## Syntaxin-6, putative (PF3D7_1452500), Plasmodium falciparum [Q8IKV1]

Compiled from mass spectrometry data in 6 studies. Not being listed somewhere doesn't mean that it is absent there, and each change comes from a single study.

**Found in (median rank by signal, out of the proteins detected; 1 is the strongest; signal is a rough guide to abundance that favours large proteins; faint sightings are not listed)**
cultured cells (Plasmodium falciparum with Homo sapiens): no. 760 of 2500 (1 study)
stage V gametocytes: no. 1400 of 2300 (1 study)
cultured cells: no. 2500 of 3900 (2 studies, 2400 to 2700)
gametocytes: no. 2800 of 4300 (1 study)
asexual blood stage (Plasmodium falciparum with Homo sapiens): no. 4100 of 5900 (1 study)

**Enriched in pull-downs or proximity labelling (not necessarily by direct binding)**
PhIL1-BirA-GFP with biotin vs wild-type 3D7 with biotin [streptavidin pull-downs from Plasmodium falciparum PfPhIL1-BirA-GFP blood-stage parasites vs streptavidin pull-downs from Plasmodium falciparum 3D7 blood-stage parasites]: 4.4× (n=2)